== T6D22.13 (At1g08050), Arabidopsis thaliana [AT1G08050] ==

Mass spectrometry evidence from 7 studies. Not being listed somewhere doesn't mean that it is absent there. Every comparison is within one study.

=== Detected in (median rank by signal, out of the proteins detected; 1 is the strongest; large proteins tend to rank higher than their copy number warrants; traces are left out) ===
• mature pollen — rank 1800 of 3700 (1 study)
• seed — rank 3500 of 7800 (1 study)

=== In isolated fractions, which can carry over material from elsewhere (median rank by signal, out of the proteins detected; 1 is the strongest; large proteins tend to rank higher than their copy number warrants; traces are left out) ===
• seed, polysomes — rank 750 of 6400 (1 study)
• seed, monosomes — rank 1300 of 5900 (1 study)

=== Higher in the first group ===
• ciaf1-1 mutant vs wild type Col-0 [leaves of mature rosette of Arabidopsis thaliana]: 1.6× (n=2)
• proUBQ10::sfGFP-MfnG (OMY-producing) vs wild type [roots of 14-day-old Arabidopsis thaliana seedlings grown on MS Gelzan plates]: 2.7× (n=3)
• Cvi-0 vs Col-0, imbibed seeds, monosomal fraction [seeds of Arabidopsis thaliana accession Cvi-0 vs seeds of Arabidopsis thaliana accession Col-0]: 2.4× (n=3)
• Cvi-0 vs Col-0, imbibed seeds, polysomal fraction [seeds of Arabidopsis thaliana accession Cvi-0 vs seeds of Arabidopsis thaliana accession Col-0]: 2.9× (n=3)
• snap33-1 mutant vs wild type [12-day-old Arabidopsis thaliana seedlings]: 4.9× (n=3)
• nitrogen starvation vs control with nitrogen, in atg5 knockout [Arabidopsis thaliana plants]: 4.2× (n=4)
• nitrogen starvation vs control with nitrogen, in atg7 knockout [Arabidopsis thaliana plants]: 3× (n=4)
• nitrogen starvation vs control with nitrogen, in atg8 nine-gene mutant [Arabidopsis thaliana plants]: 1.6× (n=4)

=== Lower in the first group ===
• imbibed (48 h) vs after-ripened seeds, monosomal fraction [seeds of Arabidopsis thaliana accession Col-0]: 5.4× (n=3)
• imbibed (48 h) vs after-ripened seeds, monosomal fraction [seeds of Arabidopsis thaliana accession Cvi-0]: 2.6× (n=3)